Title: Neurobeachin-like 2 (Nbeal2) in Rattus norvegicus

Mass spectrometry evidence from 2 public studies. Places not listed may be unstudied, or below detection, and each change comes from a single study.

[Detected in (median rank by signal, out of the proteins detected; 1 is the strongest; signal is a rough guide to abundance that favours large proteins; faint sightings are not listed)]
- INS-1E cells | #1800 of 10000 (1 study)
- submandibular gland | #2000 of 4700 (1 study)

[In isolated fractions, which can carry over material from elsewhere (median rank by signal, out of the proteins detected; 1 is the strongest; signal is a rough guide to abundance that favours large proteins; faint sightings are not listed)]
- INS-1E cells, cytoplasm | #1000 of 6800 (1 study)

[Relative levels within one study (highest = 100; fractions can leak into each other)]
- fractions of INS-1E cells: cytoplasm 100, whole 42, membranes 18, nucleus 8

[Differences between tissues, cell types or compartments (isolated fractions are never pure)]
- cytoplasm vs total lysate, in Rattus norvegicus INS-1E cells: 1.9× higher (n=3)
- membrane fraction vs total lysate, in Rattus norvegicus INS-1E cells: 2.8× lower (n=3)
- nucleus vs total lysate, in Rattus norvegicus INS-1E cells: 4.7× lower (n=3)